## Pseudomonas putida KT2440 isoprenol-producing strain: CRISPRi knockdown of PP_0751, PP_0815 and PP_4189 versus control strain

Pseudomonas putida KT2440 strains engineered to make isoprenol, a precursor of a sustainable aviation fuel blendstock, were fitted with multiplexed CRISPR interference arrays. In CRISPRi, a catalytically dead Cas9 guided by RNAs blocks transcription of the target genes and often of genes downstream in the same operon. This strain carries guides against PP_0751 (malate:quinone oxidoreductase mqo1), PP_0815 (a subunit of the cytochrome bo3 ubiquinol oxidase operon) and PP_4189 (in the succinate dehydrogenase and 2-oxoglutarate dehydrogenase gene cluster). It is compared with the control strain of the same screening round.

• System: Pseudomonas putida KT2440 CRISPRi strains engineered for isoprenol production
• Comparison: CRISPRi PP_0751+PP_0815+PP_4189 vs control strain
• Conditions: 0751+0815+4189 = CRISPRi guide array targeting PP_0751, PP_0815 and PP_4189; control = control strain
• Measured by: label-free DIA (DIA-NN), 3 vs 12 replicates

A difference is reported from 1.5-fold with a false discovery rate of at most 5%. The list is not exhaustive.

Of 1894 proteins tested, 49 were higher and 88 lower in “0751+0815+4189” than in “control”.

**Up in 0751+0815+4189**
{"Gene": "pntAA", "Protein id": "A0A140FVX4", "Name": "proton-translocating NAD(P)(+) transhydrogenase", "Factor": "9.5-fold"}
{"Gene": "PP_3781", "Protein id": "Q88GE3", "Name": "Oxygen-independent Coproporphyrinogen III oxidase family protein", "Factor": "8.7-fold"}
{"Gene": "PP_2006", "Protein id": "Q88LC9", "Name": "TULIP family P47-like protein", "Factor": "8.6-fold"}
{"Gene": "PP_5483", "Protein id": "A0A140FW37", "Name": "DUF4145 domain-containing protein", "Factor": "6.8-fold"}
{"Gene": "PP_3775", "Protein id": "Q88GE9", "Name": "Sarcosine oxidase", "Factor": "5.8-fold"}
{"Gene": "phnW", "Protein id": "Q88KT0", "Name": "2-aminoethylphosphonate--pyruvate transaminase", "Factor": "5.5-fold"}
{"Gene": "livF-II", "Protein id": "Q88DG2", "Name": "High-affinity branched-chain amino acid transport ATP-binding protein", "Factor": "4.4-fold"}
{"Gene": "PP_0765", "Protein id": "Q88PT3", "Name": "Adhesin", "Factor": "4.3-fold"}
{"Gene": "phnX", "Protein id": "Q88KT1", "Name": "Phosphonoacetaldehyde hydrolase", "Factor": "4.1-fold"}
{"Gene": "PP_4554", "Protein id": "Q88EB2", "Name": "Activator of Hsp90 ATPase homologue 1-like C-terminal domain-containing protein", "Factor": "4.1-fold"}
{"Gene": "PP_2794", "Protein id": "Q88J55", "Name": "Oxidoreductase, short chain dehydrogenase/reductase family", "Factor": "3.8-fold"}
{"Gene": "PP_4259", "Protein id": "Q88F40", "Name": "Iron-sulfur cluster-binding protein", "Factor": "3.7-fold"}
{"Gene": "proC", "Protein id": "Q88GE6", "Name": "Pyrroline-5-carboxylate reductase", "Factor": "3.4-fold"}
{"Gene": "PP_5651", "Protein id": "A0A140FWK1", "Name": "Uncharacterized protein", "Factor": "3.4-fold"}
{"Gene": "PP_2793", "Protein id": "Q88J56", "Name": "Acyl-CoA dehydrogenase family protein", "Factor": "3.3-fold"}
{"Gene": "PP_2792", "Protein id": "Q88J57", "Name": "DUF6285 domain-containing protein", "Factor": "3.2-fold"}
{"Gene": "pntB", "Protein id": "Q88RH4", "Name": "NAD(P) transhydrogenase subunit beta", "Factor": "3.1-fold"}
{"Gene": "yfhM", "Protein id": "Q88QC4", "Name": "Alpha-2-macroglobulin", "Factor": "2.9-fold"}
{"Gene": "PP_2791", "Protein id": "Q88J58", "Name": "Aminoglycoside phosphotransferase", "Factor": "2.9-fold"}
{"Gene": "PP_5392", "Protein id": "Q88BZ1", "Name": "Beta-propeller fold lactonase family protein", "Factor": "2.9-fold"}
{"Gene": "PP_4555", "Protein id": "Q88EB1", "Name": "YCII-related domain-containing protein", "Factor": "2.8-fold"}
{"Gene": "PP_4470", "Protein id": "Q88EJ2", "Name": "Transcriptional regulator (Arc domain-containing)", "Factor": "2.6-fold"}
{"Gene": "PP_3441", "Protein id": "Q88HB9", "Name": "BioF2-like acetyltransferase domain-containing protein", "Factor": "2.5-fold"}
{"Gene": "ppgL", "Protein id": "Q88LB4", "Name": "L-alpha-hydroxyglutaric acid gamma-lactonase", "Factor": "2.5-fold"}
{"Gene": "PP_3316", "Protein id": "Q88HN7", "Name": "Chaperone-associated ATPase", "Factor": "2.5-fold"}
{"Gene": "ccoO-I", "Protein id": "Q88F48", "Name": "Cytochrome c oxidase subunit, cbb3-type", "Factor": "2.3-fold"}
{"Gene": "braF", "Protein id": "Q88DG1", "Name": "High-affinity branched-chain amino acid transport ATP-binding protein BraF", "Factor": "2.1-fold"}
{"Gene": "PP_4594", "Protein id": "Q88E72", "Name": "Cystathionine gamma-synthase", "Factor": "2.1-fold"}
{"Gene": "PP_0544", "Protein id": "Q88QF0", "Name": "Arginine/agmatine antiporter", "Factor": "2.1-fold"}
{"Gene": "PP_4949", "Protein id": "Q88D78", "Name": "Peptidase, TldD/PmbA family", "Factor": "1.9-fold"}
{"Gene": "PP_3134", "Protein id": "Q88I67", "Name": "Transferase", "Factor": "1.9-fold"}
{"Gene": "eutB", "Protein id": "Q88QF1", "Name": "Ethanolamine ammonia-lyase large subunit", "Factor": "1.8-fold"}
{"Gene": "PP_4310", "Protein id": "Q88EZ0", "Name": "Hydantoin racemase", "Factor": "1.8-fold"}
{"Gene": "cbcX", "Protein id": "Q88R38", "Name": "Choline / betaine / carnitine ABC transporter-substrate binding protein", "Factor": "1.8-fold"}
{"Gene": "dapF", "Protein id": "Q88CF3", "Name": "Diaminopimelate epimerase", "Factor": "1.7-fold"}
{"Gene": "ansB", "Protein id": "Q88K39", "Name": "Glutaminase-asparaginase", "Factor": "1.7-fold"}
{"Gene": "PP_2305", "Protein id": "Q88KI5", "Name": "PNPLA domain-containing protein", "Factor": "1.7-fold"}
{"Gene": "PP_0766", "Protein id": "Q88PT2", "Name": "DUF1329 domain-containing protein", "Factor": "1.7-fold"}
{"Gene": "pycA", "Protein id": "Q88C36", "Name": "Pyruvate carboxylase subunit A", "Factor": "1.7-fold"}
{"Gene": "PP_3705", "Protein id": "Q88GL6", "Name": "GAF domain-containing protein", "Factor": "1.7-fold"}
{"Gene": "pycB", "Protein id": "Q88C37", "Name": "Pyruvate carboxylase subunit B", "Factor": "1.7-fold"}
{"Gene": "ypfJ", "Protein id": "Q88E11", "Name": "Zinc metalloprotease", "Factor": "1.6-fold"}
{"Gene": "PP_4867", "Protein id": "Q88DF8", "Name": "Branched-chain amino acid ABC transporter, periplasmic amino acid-binding protein (BraC-like)", "Factor": "1.6-fold"}
{"Gene": "PP_1157", "Protein id": "Q877U6", "Name": "Acetolactate synthase", "Factor": "1.6-fold"}
{"Gene": "mqo2", "Protein id": "Q88NF9", "Name": "Probable malate:quinone oxidoreductase 2", "Factor": "1.6-fold"}
{"Gene": "paxB", "Protein id": "Q88RG3", "Name": "Toxin secretion ATP-binding protein", "Factor": "1.5-fold"}

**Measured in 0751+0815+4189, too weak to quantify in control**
{"Gene": "syrB", "Protein id": "Q88GE1", "Name": "Syringomycin biosynthesis enzyme 2", "Replicates detected": "3/3"}
{"Gene": "PP_3787", "Protein id": "Q88GD7", "Name": "Beta-ketoacyl-[acyl-carrier-protein] synthase III N-terminal domain-containing protein", "Replicates detected": "3/3"}
{"Gene": "PP_3785", "Protein id": "Q88GD9", "Name": "Uncharacterized protein", "Replicates detected": "3/3"}

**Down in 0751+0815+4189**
{"Gene": "emrA", "Accession": "Q88H16", "Protein": "Multidrug efflux transport system-membrane fusion protein", "Factor": "13-fold"}
{"Gene": "ccoN-II", "Accession": "Q88F44", "Protein": "cytochrome-c oxidase", "Factor": "7.1-fold"}
{"Gene": "nicB", "Accession": "Q88FX8", "Protein": "Nicotinate dehydrogenase subunit B", "Factor": "6.2-fold"}
{"Gene": "ggt", "Accession": "Q88E09", "Protein": "Glutathione hydrolase proenzyme", "Factor": "5.3-fold"}
{"Gene": "aldB-II", "Accession": "Q88JG9", "Protein": "Aldehyde dehydrogenase", "Factor": "4.9-fold"}
{"Gene": "PP_2052", "Accession": "Q88L83", "Protein": "Bifunctional enzyme: sugar-phosphatase/mannitol-1-phosphate 5-dehydrogenase", "Factor": "4.9-fold"}
{"Gene": "PP_1272", "Accession": "Q88NE0", "Protein": "Multidrug efflux MFS membrane fusion protein", "Factor": "4.6-fold"}
{"Gene": "yqeF", "Accession": "Q88E32", "Protein": "Acetyl-CoA acetyltransferase", "Factor": "4.5-fold"}
{"Gene": "hmgB", "Accession": "Q88E48", "Protein": "fumarylacetoacetase", "Factor": "4.4-fold"}
{"Gene": "PP_4018", "Accession": "Q88FR5", "Protein": "Acetyltransferase, GNAT family", "Factor": "4.3-fold"}
{"Gene": "PP_2677", "Accession": "Q88JH2", "Protein": "Quinoprotein dehydrogenase-associated SoxYZ-like carrier", "Factor": "4.2-fold"}
{"Gene": "PP_2666", "Accession": "Q88JI3", "Protein": "Rhodanese domain-containing protein", "Factor": "4.2-fold"}
{"Gene": "PP_2663", "Accession": "Q88JI6", "Protein": "GfdT protein", "Factor": "4.2-fold"}
{"Gene": "PP_4377", "Accession": "Q88ES6", "Protein": "Flagellin FlaG", "Factor": "4.1-fold"}
{"Gene": "dadX", "Accession": "Q88CB2", "Protein": "Alanine racemase, catabolic", "Factor": "3.7-fold"}
{"Gene": "capB", "Accession": "Q88NV5", "Protein": "Cold shock protein CapB", "Factor": "3.6-fold"}
{"Gene": "pedE", "Accession": "Q88JH5", "Protein": "Quinoprotein alcohol dehydrogenase PedE", "Factor": "3.5-fold"}
{"Gene": "trhO", "Accession": "Q88M17", "Protein": "tRNA uridine(34) hydroxylase", "Factor": "3.4-fold"}
{"Gene": "PP_5710", "Accession": "A0A140FWR3", "Protein": "Lipoprotein", "Factor": "3.3-fold"}
{"Gene": "PP_0085", "Accession": "Q88RP4", "Protein": "DUF883 domain-containing protein", "Factor": "3-fold"}
{"Gene": "aceA", "Accession": "Q88FI0", "Protein": "Isocitrate lyase", "Factor": "2.8-fold"}
{"Gene": "PP_5700", "Accession": "A0A140FWQ2", "Protein": "Ribosomal subunit interface protein", "Factor": "2.7-fold"}
{"Gene": "gcvP1", "Accession": "Q88P65", "Protein": "Glycine dehydrogenase (decarboxylating) 1", "Factor": "2.6-fold"}
{"Gene": "pqqE", "Accession": "Q88QV8", "Protein": "PqqA peptide cyclase", "Factor": "2.5-fold"}
{"Gene": "hmgC", "Accession": "Q88E49", "Protein": "Maleylacetoacetate isomerase", "Factor": "2.4-fold"}
{"Gene": "mqo1", "Accession": "Q88PU7", "Protein": "Probable malate:quinone oxidoreductase 1", "Factor": "2.4-fold"}
{"Gene": "pqqC", "Accession": "Q88QV6", "Protein": "Pyrroloquinoline-quinone synthase", "Factor": "2.4-fold"}
{"Gene": "deaD", "Accession": "Q88LR1", "Protein": "ATP-dependent RNA helicase DeaD", "Factor": "2.4-fold"}
{"Gene": "PP_1389", "Accession": "Q88N27", "Protein": "Oxaloacetate decarboxylase", "Factor": "2.4-fold"}
{"Gene": "PP_4364", "Accession": "Q88ET9", "Protein": "Anti-sigma F factor antagonist", "Factor": "2.3-fold"}
{"Gene": "bkdAB", "Accession": "Q88EQ1", "Protein": "Branched-chain alpha-keto acid dehydrogenase complex, beta subunit", "Factor": "2.2-fold"}
{"Gene": "xenB", "Accession": "Q88PD0", "Protein": "Xenobiotic reductase B", "Factor": "2.2-fold"}
{"Gene": "PP_4707", "Accession": "Q88DW1", "Protein": "OsmY-related protein", "Factor": "2.2-fold"}
{"Gene": "pqqB", "Accession": "Q88QV5", "Protein": "Coenzyme PQQ synthesis protein B", "Factor": "2.1-fold"}
{"Gene": "cyoA", "Accession": "Q88PN7", "Protein": "Ubiquinol oxidase subunit 2", "Factor": "2.1-fold"}
{"Gene": "PP_2182", "Accession": "Q88KV7", "Protein": "ProQ/FinO domain-containing protein", "Factor": "2.1-fold"}
{"Gene": "PP_2059", "Accession": "Q88L76", "Protein": "UPF0337 protein PP_2059", "Factor": "2.1-fold"}
{"Gene": "ppiC-II", "Accession": "Q88IC0", "Protein": "Peptidyl-prolyl cis-trans isomerase C (Rotamase C)", "Factor": "2.1-fold"}
{"Gene": "sucC", "Accession": "Q88FB2", "Protein": "Succinate--CoA ligase [ADP-forming] subunit beta", "Factor": "2.1-fold"}
{"Gene": "kguE", "Accession": "Q88HH8", "Protein": "Epimerase", "Factor": "2-fold"}
{"Gene": "sucA", "Accession": "Q88FA9", "Protein": "oxoglutarate dehydrogenase (succinyl-transferring)", "Factor": "2-fold"}
{"Gene": "ptxS", "Accession": "Q88HH7", "Protein": "HTH-type transcriptional regulator PtxS", "Factor": "2-fold"}
{"Gene": "PP_0017", "Accession": "Q88RW2", "Protein": "Transcriptional regulator", "Factor": "1.9-fold"}
{"Gene": "aotP", "Accession": "Q88R51", "Protein": "Arginine/ornithine transport ATP-binding protein AotP", "Factor": "1.9-fold"}
{"Gene": "rplX", "Accession": "Q88QM4", "Protein": "Large ribosomal subunit protein uL24", "Factor": "1.9-fold"}
{"Gene": "hpd", "Accession": "Q88HC7", "Protein": "4-hydroxyphenylpyruvate dioxygenase", "Factor": "1.9-fold"}
{"Gene": "valS", "Accession": "Q88P76", "Protein": "Valine--tRNA ligase", "Factor": "1.9-fold"}
{"Gene": "mmsA-I", "Accession": "Q88Q97", "Protein": "methylmalonate-semialdehyde dehydrogenase (CoA acylating)", "Factor": "1.8-fold"}
{"Gene": "hrpA", "Accession": "Q88EC0", "Protein": "ATP-dependent helicase HrpA", "Factor": "1.8-fold"}
{"Gene": "gnuK", "Accession": "Q88HE4", "Protein": "Gluconokinase", "Factor": "1.8-fold"}
{"Gene": "sucD", "Accession": "Q88FB3", "Protein": "Succinate--CoA ligase", "Factor": "1.8-fold"}
{"Gene": "rluB", "Accession": "A0A140FWP7", "Protein": "Pseudouridine synthase", "Factor": "1.8-fold"}
{"Gene": "gtsD", "Accession": "Q88P35", "Protein": "Mannose/glucose ABC transporter-ATP binding subunit", "Factor": "1.8-fold"}
{"Gene": "mmsB", "Accession": "Q88E02", "Protein": "3-hydroxyisobutyrate dehydrogenase", "Factor": "1.8-fold"}
{"Gene": "sucB", "Accession": "Q88FB0", "Protein": "Dihydrolipoyllysine-residue succinyltransferase component of 2-oxoglutarate dehydrogenase complex", "Factor": "1.8-fold"}
{"Gene": "iscA", "Accession": "Q88PK6", "Protein": "Iron-binding protein IscA", "Factor": "1.8-fold"}
{"Gene": "kguK", "Accession": "Q88HH9", "Protein": "2-ketogluconokinase", "Factor": "1.7-fold"}
{"Gene": "ilvC", "Accession": "Q88DZ0", "Protein": "Ketol-acid reductoisomerase (NADP(+))", "Factor": "1.7-fold"}
{"Gene": "lpdG", "Accession": "Q88FB1", "Protein": "Dihydrolipoyl dehydrogenase", "Factor": "1.7-fold"}
{"Gene": "nspC", "Accession": "Q88IS0", "Protein": "Carboxynorspermidine/carboxyspermidine decarboxylase", "Factor": "1.7-fold"}
{"Gene": "rpmF", "Accession": "Q88LL9", "Protein": "Large ribosomal subunit protein bL32", "Factor": "1.7-fold"}
{"Gene": "ilvI", "Accession": "Q88DY8", "Protein": "Acetolactate synthase", "Factor": "1.7-fold"}
{"Gene": "oprB-I", "Accession": "Q88P34", "Protein": "Carbohydrate-selective porin", "Factor": "1.7-fold"}
{"Gene": "rplY", "Accession": "Q88PX7", "Protein": "Large ribosomal subunit protein bL25", "Factor": "1.7-fold"}
{"Gene": "rpsD", "Accession": "Q88QL2", "Protein": "Small ribosomal subunit protein uS4", "Factor": "1.7-fold"}
{"Gene": "PP_1795", "Accession": "Q88LY1", "Protein": "Uncharacterized protein", "Factor": "1.6-fold"}
{"Gene": "thiI", "Accession": "Q88CY4", "Protein": "tRNA sulfurtransferase", "Factor": "1.6-fold"}
{"Gene": "PP_4911", "Accession": "Q88DB6", "Protein": "ABC-type transport auxiliary lipoprotein component domain-containing protein", "Factor": "1.6-fold"}
{"Gene": "prpC", "Accession": "Q88KF5", "Protein": "Citrate synthase", "Factor": "1.6-fold"}
{"Gene": "ptxD", "Accession": "Q88HI1", "Protein": "Phosphonate dehydrogenase", "Factor": "1.6-fold"}
{"Gene": "PP_2223", "Accession": "Q88KR7", "Protein": "Uncharacterized protein", "Factor": "1.6-fold"}
{"Gene": "rplW", "Accession": "Q88QN3", "Protein": "Large ribosomal subunit protein uL23", "Factor": "1.6-fold"}
{"Gene": "ydiJ", "Accession": "Q88EH0", "Protein": "D-2-hydroxyglutarate dehydrogenase", "Factor": "1.6-fold"}
{"Gene": "ybiT", "Accession": "Q88IR3", "Protein": "ATP-binding component of a transport system", "Factor": "1.6-fold"}
{"Gene": "rplD", "Accession": "Q88QN4", "Protein": "Large ribosomal subunit protein uL4", "Factor": "1.6-fold"}
{"Gene": "mmsA-II", "Accession": "Q88E01", "Protein": "methylmalonate-semialdehyde dehydrogenase (CoA acylating)", "Factor": "1.5-fold"}
{"Gene": "rplF", "Accession": "Q88QM0", "Protein": "Large ribosomal subunit protein uL6", "Factor": "1.5-fold"}
{"Gene": "rpmH", "Accession": "P0A161", "Protein": "Large ribosomal subunit protein bL34", "Factor": "1.5-fold"}
{"Gene": "pabA", "Accession": "Q88QR8", "Protein": "Aminodeoxychorismate synthase / para-aminobenzoate synthase multi-enzyme complex", "Factor": "1.5-fold"}
{"Gene": "PP_1502", "Accession": "Q88MR7", "Protein": "OmpA family protein", "Factor": "1.5-fold"}
{"Gene": "rpmG", "Accession": "Q88CA0", "Protein": "Large ribosomal subunit protein bL33", "Factor": "1.5-fold"}
{"Gene": "ppa", "Accession": "Q88QF6", "Protein": "Inorganic pyrophosphatase", "Factor": "1.5-fold"}
{"Gene": "rpsU", "Accession": "P0A165", "Protein": "Small ribosomal subunit protein bS21", "Factor": "1.5-fold"}
{"Gene": "rplL", "Accession": "P0A157", "Protein": "Large ribosomal subunit protein bL12", "Factor": "1.5-fold"}

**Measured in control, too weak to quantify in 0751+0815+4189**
{"Gene name": "PP_1399", "Accession": "Q88N17", "Protein": "Heme utilization protein", "Replicates detected": "12/12"}
{"Gene name": "opdH", "Accession": "Q88MZ9", "Protein": "Tricarboxylate-specific outer membrane porin", "Replicates detected": "11/12"}
{"Gene name": "PP_2678", "Accession": "Q88JH1", "Protein": "Hydrolase", "Replicates detected": "10/12"}
{"Gene name": "hmgA", "Accession": "Q88E47", "Protein": "Homogentisate 1,2-dioxygenase", "Replicates detected": "11/12"}

The membrane-bound NAD(P) transhydrogenase subunits pntAA and pntB rise, while mqo1 and the downstream TCA-cycle proteins sucC and lpdG fall, in line with the guides. Isocitrate lyase (aceA) and the PQQ-dependent alcohol oxidation proteins (pedE, pqqC, pqqE) are lower. Falls in this PQQ and alcohol dehydrogenase group recur in many guide combinations compared with the control, so they may not be specific to these targets.